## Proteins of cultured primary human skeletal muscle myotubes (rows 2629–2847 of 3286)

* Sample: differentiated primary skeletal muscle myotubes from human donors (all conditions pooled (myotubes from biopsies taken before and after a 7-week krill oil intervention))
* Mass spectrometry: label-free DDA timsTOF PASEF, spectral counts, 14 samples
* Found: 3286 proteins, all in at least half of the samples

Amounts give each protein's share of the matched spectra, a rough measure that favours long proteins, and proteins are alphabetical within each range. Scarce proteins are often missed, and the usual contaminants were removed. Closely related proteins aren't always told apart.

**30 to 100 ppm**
{"gene": "ABCB10", "description": "ATP-binding cassette sub-family B member 10, mitochondrial"}
{"gene": "ABCF2", "description": "ATP-binding cassette sub-family F member 2"}
{"gene": "ACSS3", "description": "Acyl-CoA synthetase short-chain family member 3, mitochondrial"}
{"gene": "ACTA1", "description": "Actin, alpha skeletal muscle"}
{"gene": "ACTBL2", "description": "Beta-actin-like protein 2"}
{"gene": "ACYP1", "description": "Acylphosphatase-1"}
{"gene": "ADI1", "description": "Acireductone dioxygenase"}
{"gene": "ADISSP", "description": "Adipose-secreted signaling protein"}
{"gene": "AGTRAP", "description": "Type-1 angiotensin II receptor-associated protein"}
{"gene": "AK5", "description": "Adenylate kinase isoenzyme 5"}
{"gene": "ALG12", "description": "Dol-P-Man:Man(7)GlcNAc(2)-PP-Dol alpha-1,6-mannosyltransferase"}
{"gene": "AP3S1", "description": "AP-3 complex subunit sigma-1"}
{"gene": "ARHGAP35", "description": "Rho GTPase-activating protein 35"}
{"gene": "ARL8A", "description": "ADP-ribosylation factor-like protein 8A"}
{"gene": "ASAP2", "description": "Arf-GAP with SH3 domain, ANK repeat and PH domain-containing protein 2"}
{"gene": "ASCC2", "description": "Activating signal cointegrator 1 complex subunit 2"}
{"gene": "ATG4B", "description": "Cysteine protease ATG4B"}
{"gene": "ATL1", "description": "Atlastin-1"}
{"gene": "ATP5MG", "description": "ATP synthase F(0) complex subunit g, mitochondrial"}
{"gene": "ATP6AP2", "description": "Renin receptor"}
{"gene": "AVEN", "description": "Cell death regulator Aven"}
{"gene": "BABAM1", "description": "BRISC and BRCA1-A complex member 1"}
{"gene": "BLOC1S2", "description": "Biogenesis of lysosome-related organelles complex 1 subunit 2"}
{"gene": "BNIP3L", "description": "BCL2/adenovirus E1B 19 kDa protein-interacting protein 3-like"}
{"gene": "C11orf54", "description": "Ester hydrolase C11orf54"}
{"gene": "CAMLG", "description": "Guided entry of tail-anchored proteins factor CAMLG"}
{"gene": "CARHSP1", "description": "Calcium-regulated heat-stable protein 1"}
{"gene": "CCNY", "description": "Cyclin-Y"}
{"gene": "CDA", "description": "Cytidine deaminase"}
{"gene": "CDC16", "description": "Cell division cycle protein 16 homolog"}
{"gene": "CDK11B", "description": "Cyclin-dependent kinase 11B"}
{"gene": "CLDN11", "description": "Claudin-11"}
{"gene": "CLPB", "description": "Mitochondrial disaggregase"}
{"gene": "COMMD6", "description": "COMM domain-containing protein 6"}
{"gene": "COMMD8", "description": "COMM domain-containing protein 8"}
{"gene": "COX17", "description": "Cytochrome c oxidase copper chaperone"}
{"gene": "CPSF1", "description": "Cleavage and polyadenylation specificity factor subunit 1"}
{"gene": "CRADD", "description": "Death domain-containing protein CRADD"}
{"gene": "CSNK2B", "description": "Casein kinase II subunit beta"}
{"gene": "CTBP1", "description": "C-terminal-binding protein 1"}
{"gene": "CZIB", "description": "CXXC motif containing zinc binding protein"}
{"gene": "DCAF8", "description": "DDB1- and CUL4-associated factor 8"}
{"gene": "DEGS1", "description": "Sphingolipid delta(4)-desaturase DES1"}
{"gene": "DENR", "description": "Density-regulated protein"}
{"gene": "DHRSX", "description": "Polyprenol dehydrogenase"}
{"gene": "DOHH", "description": "Deoxyhypusine hydroxylase"}
{"gene": "DPAGT1", "description": "UDP-N-acetylglucosamine--dolichyl-phosphate N-acetylglucosaminephosphotransferase"}
{"gene": "DPYD", "description": "Dihydropyrimidine dehydrogenase [NADP(+)]"}
{"gene": "EARS2", "description": "Nondiscriminating glutamyl-tRNA synthetase EARS2, mitochondrial"}
{"gene": "EHBP1", "description": "EH domain-binding protein 1"}
{"gene": "EIPR1", "description": "EARP and GARP complex-interacting protein 1"}
{"gene": "EMC4", "description": "ER membrane protein complex subunit 4"}
{"gene": "ENAM", "description": "Enamelin"}
{"gene": "EPB41L1", "description": "Band 4.1-like protein 1"}
{"gene": "EPHA2", "description": "Ephrin type-A receptor 2"}
{"gene": "EPHX2", "description": "Bifunctional epoxide hydrolase 2"}
{"gene": "EXOG", "description": "Nuclease EXOG, mitochondrial"}
{"gene": "FAM177A1", "description": "Protein FAM177A1"}
{"gene": "FAM8A1", "description": "Protein FAM8A1"}
{"gene": "FERMT3", "description": "Fermitin family homolog 3"}
{"gene": "GALM", "description": "Galactose mutarotase"}
{"gene": "GALNT1", "description": "Polypeptide N-acetylgalactosaminyltransferase 1"}
{"gene": "GALNT7", "description": "N-acetylgalactosaminyltransferase 7"}
{"gene": "GATD1", "description": "Glutamine amidotransferase-like class 1 domain-containing protein 1"}
{"gene": "GCLM", "description": "Glutamate--cysteine ligase regulatory subunit"}
{"gene": "GFM2", "description": "Ribosome-releasing factor 2, mitochondrial"}
{"gene": "GLMP", "description": "Glycosylated lysosomal membrane protein"}
{"gene": "GOLGA4", "description": "Golgin subfamily A member 4"}
{"gene": "GOSR1", "description": "Golgi SNAP receptor complex member 1"}
{"gene": "GPAA1", "description": "GPI-anchor transamidase component GPAA1"}
{"gene": "GSK3A", "description": "Glycogen synthase kinase-3 alpha"}
{"gene": "GTF2F1", "description": "General transcription factor IIF subunit 1"}
{"gene": "GTPBP4", "description": "GTP-binding protein 4"}
{"gene": "HAT1", "description": "Histone acetyltransferase type B catalytic subunit"}
{"gene": "HCCS", "description": "Holocytochrome c-type synthase"}
{"gene": "HSDL1", "description": "Inactive hydroxysteroid dehydrogenase-like protein 1"}
{"gene": "HTT", "description": "Huntingtin"}
{"gene": "IBA57", "description": "Iron-sulfur cluster assembly factor IBA57, mitochondrial"}
{"gene": "IFT27", "description": "Intraflagellar transport protein 27 homolog"}
{"gene": "INPP1", "description": "Inositol polyphosphate 1-phosphatase"}
{"gene": "ISCU", "description": "Iron-sulfur cluster assembly enzyme ISCU"}
{"gene": "IST1", "description": "IST1 homolog"}
{"gene": "JAGN1", "description": "Protein jagunal homolog 1"}
{"gene": "KCTD9", "description": "BTB/POZ domain-containing protein KCTD9"}
{"gene": "KIAA2013", "description": "Uncharacterized protein KIAA2013"}
{"gene": "KPNA3", "description": "Importin subunit alpha-4"}
{"gene": "LAS1L", "description": "Ribosomal biogenesis protein LAS1L"}
{"gene": "LGMN", "description": "Legumain"}
{"gene": "LRP10", "description": "Low-density lipoprotein receptor-related protein 10"}
{"gene": "LRRFIP1", "description": "Leucine-rich repeat flightless-interacting protein 1"}
{"gene": "LTBP3", "description": "Latent-transforming growth factor beta-binding protein 3"}
{"gene": "MAIP1", "description": "m-AAA protease-interacting protein 1, mitochondrial"}
{"gene": "MAP1LC3B2", "description": "Microtubule-associated protein 1 light chain 3 beta 2"}
{"gene": "MAP3K20", "description": "Mitogen-activated protein kinase kinase kinase 20"}
{"gene": "MAP4K5", "description": "Mitogen-activated protein kinase kinase kinase kinase 5"}
{"gene": "MAPK9", "description": "Mitogen-activated protein kinase 9"}
{"gene": "ME3", "description": "NADP-dependent malic enzyme, mitochondrial"}
{"gene": "MGMT", "description": "Methylated-DNA--protein-cysteine methyltransferase"}
{"gene": "MIEN1", "description": "Migration and invasion enhancer 1"}
{"gene": "MPP1", "description": "55 kDa erythrocyte membrane protein"}
{"gene": "MPZL1", "description": "Myelin protein zero-like protein 1"}
{"gene": "MRPL11", "description": "Large ribosomal subunit protein uL11m"}
{"gene": "MRPS10", "description": "Small ribosomal subunit protein uS10m"}
{"gene": "MRPS21", "description": "Small ribosomal subunit protein bS21m"}
{"gene": "MRPS25", "description": "Small ribosomal subunit protein mS25"}
{"gene": "MRPS5", "description": "Small ribosomal subunit protein uS5m"}
{"gene": "MT-ND5", "description": "NADH-ubiquinone oxidoreductase chain 5"}
{"gene": "MTX3", "description": "Metaxin-3"}
{"gene": "NAA25", "description": "N-alpha-acetyltransferase 25, NatB auxiliary subunit"}
{"gene": "NAA50", "description": "N-alpha-acetyltransferase 50"}
{"gene": "NDUFA12", "description": "NADH dehydrogenase [ubiquinone] 1 alpha subcomplex subunit 12"}
{"gene": "NDUFA2", "description": "NADH dehydrogenase [ubiquinone] 1 alpha subcomplex subunit 2"}
{"gene": "NDUFA4", "description": "Cytochrome c oxidase subunit NDUFA4"}
{"gene": "NDUFB6", "description": "NADH dehydrogenase [ubiquinone] 1 beta subcomplex subunit 6"}
{"gene": "NDUFS7", "description": "NADH dehydrogenase [ubiquinone] iron-sulfur protein 7, mitochondrial"}
{"gene": "NEDD8", "description": "Ubiquitin-like protein NEDD8"}
{"gene": "NF1", "description": "Neurofibromin"}
{"gene": "NHERF1", "description": "Na(+)/H(+) exchange regulatory cofactor NHE-RF1"}
{"gene": "NIT1", "description": "Deaminated glutathione amidase"}
{"gene": "NQO2", "description": "Ribosyldihydronicotinamide dehydrogenase [quinone]"}
{"gene": "NRBP2", "description": "Nuclear receptor-binding protein 2"}
{"gene": "NRCAM", "description": "Neuronal cell adhesion molecule"}
{"gene": "NUBP1", "description": "Cytosolic Fe-S cluster assembly factor NUBP1"}
{"gene": "NUDC", "description": "Nuclear migration protein nudC"}
{"gene": "NUP133", "description": "Nuclear pore complex protein Nup133"}
{"gene": "OCRL", "description": "Inositol polyphosphate 5-phosphatase OCRL"}
{"gene": "ORMDL1", "description": "ORM1-like protein 1"}
{"gene": "OXA1L", "description": "Mitochondrial inner membrane protein OXA1L"}
{"gene": "PBDC1", "description": "Protein PBDC1"}
{"gene": "PCYOX1L", "description": "Prenylcysteine oxidase 1-like"}
{"gene": "PCYT2", "description": "Ethanolamine-phosphate cytidylyltransferase"}
{"gene": "PDAP1", "description": "28 kDa heat- and acid-stable phosphoprotein"}
{"gene": "PELO", "description": "Protein pelota homolog"}
{"gene": "PEX3", "description": "Peroxisomal biogenesis factor 3"}
{"gene": "PFDN6", "description": "Prefoldin subunit 6"}
{"gene": "PIGT", "description": "GPI-anchor transamidase component PIGT"}
{"gene": "PIN4", "description": "Peptidyl-prolyl cis-trans isomerase NIMA-interacting 4"}
{"gene": "PIP4P1", "description": "Type 1 phosphatidylinositol 4,5-bisphosphate 4-phosphatase"}
{"gene": "PITHD1", "description": "PITH domain-containing protein 1"}
{"gene": "POLR2E", "description": "DNA-directed RNA polymerases I, II, and III subunit RPABC1"}
{"gene": "PPIG", "description": "Peptidyl-prolyl cis-trans isomerase G"}
{"gene": "PPP1R2", "description": "Protein phosphatase inhibitor 2"}
{"gene": "PPP2R5A", "description": "Serine/threonine-protein phosphatase 2A 56 kDa regulatory subunit alpha isoform"}
{"gene": "PRKG1", "description": "cGMP-dependent protein kinase 1"}
{"gene": "PRPS2", "description": "Ribose-phosphate pyrophosphokinase 2"}
{"gene": "PSPC1", "description": "Paraspeckle component 1"}
{"gene": "PTGES", "description": "Prostaglandin E synthase"}
{"gene": "PTMA", "description": "Prothymosin alpha"}
{"gene": "PTPN9", "description": "Tyrosine-protein phosphatase non-receptor type 9"}
{"gene": "PURB", "description": "Transcriptional regulator protein Pur-beta"}
{"gene": "QKI", "description": "KH domain-containing RNA-binding protein QKI"}
{"gene": "RAB12", "description": "Ras-related protein Rab-12"}
{"gene": "RAB8B", "description": "Ras-related protein Rab-8B"}
{"gene": "RANBP3", "description": "Ran-binding protein 3"}
{"gene": "RAP2B", "description": "Ras-related protein Rap-2b"}
{"gene": "RBFOX2", "description": "RNA binding protein fox-1 homolog 2"}
{"gene": "RCN2", "description": "Reticulocalbin-2"}
{"gene": "RHEB", "description": "GTP-binding protein Rheb"}
{"gene": "RMND1", "description": "Required for meiotic nuclear division protein 1 homolog"}
{"gene": "RPL7L1", "description": "Ribosomal protein uL30-like"}
{"gene": "RPTOR", "description": "Regulatory-associated protein of mTOR"}
{"gene": "RRAGC", "description": "Ras-related GTP-binding protein C"}
{"gene": "SCUBE3", "description": "Signal peptide, CUB and EGF-like domain-containing protein 3"}
{"gene": "SDF2L1", "description": "Stromal cell-derived factor 2-like protein 1"}
{"gene": "SDHC", "description": "Succinate dehydrogenase cytochrome b560 subunit, mitochondrial"}
{"gene": "SERINC1", "description": "Serine incorporator 1"}
{"gene": "SERINC3", "description": "Serine incorporator 3"}
{"gene": "SESTD1", "description": "SEC14 domain and spectrin repeat-containing protein 1"}
{"gene": "SET", "description": "Protein SET"}
{"gene": "SGSH", "description": "N-sulphoglucosamine sulphohydrolase"}
{"gene": "SH2D4A", "description": "SH2 domain-containing protein 4A"}
{"gene": "SH3D19", "description": "SH3 domain-containing protein 19"}
{"gene": "SHFL", "description": "Shiftless antiviral inhibitor of ribosomal frameshifting protein"}
{"gene": "SHOC2", "description": "Leucine-rich repeat protein SHOC-2"}
{"gene": "SLC15A4", "description": "Solute carrier family 15 member 4"}
{"gene": "SLC1A1", "description": "Excitatory amino acid transporter 3"}
{"gene": "SLC25A10", "description": "Mitochondrial dicarboxylate carrier"}
{"gene": "SLC35B2", "description": "Adenosine 3'-phospho 5'-phosphosulfate transporter 1"}
{"gene": "SMAP", "description": "Small acidic protein"}
{"gene": "SMG9", "description": "Nonsense-mediated mRNA decay factor SMG9"}
{"gene": "SMN1", "description": "Survival motor neuron protein"}
{"gene": "SRP19", "description": "Signal recognition particle 19 kDa protein"}
{"gene": "SRRM1", "description": "Serine/arginine repetitive matrix protein 1"}
{"gene": "SRSF7", "description": "Serine/arginine-rich splicing factor 7"}
{"gene": "STARD13", "description": "StAR-related lipid transfer protein 13"}
{"gene": "STK10", "description": "Serine/threonine-protein kinase 10"}
{"gene": "STX18", "description": "Syntaxin-18"}
{"gene": "SURF1", "description": "Surfeit locus protein 1"}
{"gene": "SYNJ2BP", "description": "Synaptojanin-2-binding protein"}
{"gene": "TACO1", "description": "Translational activator of cytochrome c oxidase 1"}
{"gene": "THOC3", "description": "THO complex subunit 3"}
{"gene": "TIPRL", "description": "TIP41-like protein"}
{"gene": "TLR3", "description": "Toll-like receptor 3"}
{"gene": "TMEM115", "description": "Transmembrane protein 115"}
{"gene": "TMEM120A", "description": "Transmembrane protein 120A"}
{"gene": "TMEM30A", "description": "Cell cycle control protein 50A"}
{"gene": "TOR1B", "description": "Torsin-1B"}
{"gene": "TPPP3", "description": "Tubulin polymerization-promoting protein family member 3"}
{"gene": "TRA2A", "description": "Transformer-2 protein homolog alpha"}
{"gene": "TRIM16", "description": "Tripartite motif-containing protein 16"}
{"gene": "TTC39C", "description": "Tetratricopeptide repeat protein 39C"}
{"gene": "TXN2", "description": "Thioredoxin, mitochondrial"}
{"gene": "UBE2G1", "description": "Ubiquitin-conjugating enzyme E2 G1"}
{"gene": "UBE2H", "description": "Ubiquitin-conjugating enzyme E2 H"}
{"gene": "UBE2J1", "description": "Ubiquitin-conjugating enzyme E2 J1"}
{"gene": "UFM1", "description": "Ubiquitin-fold modifier 1"}
{"gene": "UQCC2", "description": "Ubiquinol-cytochrome c reductase complex assembly factor 2"}
{"gene": "USP15", "description": "Ubiquitin carboxyl-terminal hydrolase 15"}
{"gene": "USP7", "description": "Ubiquitin carboxyl-terminal hydrolase 7"}
{"gene": "UTP4", "description": "U3 small nucleolar RNA-associated protein 4 homolog"}
{"gene": "VAMP2", "description": "Vesicle-associated membrane protein 2"}
{"gene": "VPS36", "description": "Vacuolar protein-sorting-associated protein 36"}
{"gene": "VPS37A", "description": "Vacuolar protein sorting-associated protein 37A"}
{"gene": "VPS4A", "description": "Vacuolar protein sorting-associated protein 4A"}
{"gene": "VTI1B", "description": "Vesicle transport through interaction with t-SNAREs homolog 1B"}
{"gene": "WDR6", "description": "tRNA (34-2'-O)-methyltransferase regulator WDR6"}
{"gene": "WIPI2", "description": "WD repeat domain phosphoinositide-interacting protein 2"}
{"gene": "WTAP", "description": "Pre-mRNA-splicing regulator WTAP"}
{"gene": "ZC3H15", "description": "Zinc finger CCCH domain-containing protein 15"}